== Danio rerio anp32b – Acidic leucine-rich nuclear phosphoprotein 32 family member [F1Q4N7] ==

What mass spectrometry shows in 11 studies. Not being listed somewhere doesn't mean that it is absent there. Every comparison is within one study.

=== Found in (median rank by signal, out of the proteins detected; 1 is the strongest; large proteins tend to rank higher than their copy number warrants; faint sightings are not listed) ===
- endothelial cells	#330 of 2000 (1 study)
- embryo	#300 of 1500 (1 study)
- gastrointestinal tract	#330 of 1700 (1 study)
- larval trunk	#720 of 5700 (1 study)
- liver	#870 of 5200 (1 study)
- PAC2 cells	#970 of 6400 (1 study)
- testis	#520 of 1100 (1 study)
- atrium	#1200 of 5300 (1 study)
- sperm	#1200 of 4700 (1 study)
- larva	#920 of 1300 (1 study)
- ventricle	#1800 of 5000 (1 study)
- eye	#1700 of 2700 (1 study)

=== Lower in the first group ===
- zebrafish PAC2 embryonic cell line cultured cells | day 28 (late stationary phase) vs day 4 (early exponential phase) | 1.8-fold (n=3)